**SALL4 (Uncharacterized protein), Gallus gallus [Q5F3B8]**

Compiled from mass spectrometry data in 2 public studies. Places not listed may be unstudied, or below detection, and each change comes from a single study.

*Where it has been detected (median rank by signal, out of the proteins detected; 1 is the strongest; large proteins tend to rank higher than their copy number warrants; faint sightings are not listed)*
midbrain; rank 980 of 5800 (1 study)

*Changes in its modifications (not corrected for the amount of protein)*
S796 phosphorylation (Q5F3B8): chicken embryos (blastoderm); 4 h incubation at 37.8 °C vs diapause: 1.3× lower (n=3)
S807+S809 phosphorylation (Q5F3B8): chicken embryos (blastoderm); 4 h incubation at 37.8 °C vs diapause: 1.6× higher (n=3)
S809 phosphorylation (Q5F3B8): chicken embryos (blastoderm); cold storage at 16 °C for 1 day vs fresh: 1.4× lower (n=3)
S809 phosphorylation (Q5F3B8): chicken embryos (blastoderm); 4 h incubation at 37.8 °C vs diapause: 2.2× higher (n=3)